Danio rerio Sodium/potassium-transporting ATPase subunit beta (atp1b4) [E7F9R1]

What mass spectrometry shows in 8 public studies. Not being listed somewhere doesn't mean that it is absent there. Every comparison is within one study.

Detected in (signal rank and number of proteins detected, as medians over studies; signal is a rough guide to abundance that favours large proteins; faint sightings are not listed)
* tectum and habenula; rank 53 of 720 (1 study)
* medulla oblongata; rank 58 of 580 (1 study)
* telencephalon; rank 91 of 420 (2 studies, 45 to 140)
* larva; rank 710 of 3700 (2 studies, 680 to 740)
* eye; rank 720 of 2700 (1 study)
* embryo; rank 1400 of 7700 (1 study)
* larval trunk; rank 1700 of 5700 (1 study)

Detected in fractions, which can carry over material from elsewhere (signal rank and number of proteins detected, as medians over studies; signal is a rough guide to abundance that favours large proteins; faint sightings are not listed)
* brain, myelin; rank 130 of 480 (1 study)
* retina photoreceptors, outer segments; rank 260 of 1000 (1 study)